Uncharacterized protein (TCDM_08786), Trypanosoma cruzi

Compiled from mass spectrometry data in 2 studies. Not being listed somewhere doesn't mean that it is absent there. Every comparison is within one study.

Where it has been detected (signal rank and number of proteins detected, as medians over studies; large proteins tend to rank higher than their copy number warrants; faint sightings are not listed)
cultured cells  rank 1400 of 3400 (2 studies, 880 to 1900)

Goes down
Trypanosoma cruzi Sylvio X10 amastigotes purified from infected H9-C2 cardiomyocyte cultures vs Trypanosoma cruzi Sylvio X10 epimastigotes from axenic culture; amastigotes vs epimastigotes: 11-fold (n=4)
Trypanosoma cruzi Sylvio X10 cell culture-derived trypomastigotes from infected H9-C2 cardiomyocyte cultures vs Trypanosoma cruzi Sylvio X10 epimastigotes from axenic culture; cell-derived trypomastigotes vs epimastigotes: 2.6-fold (n=4)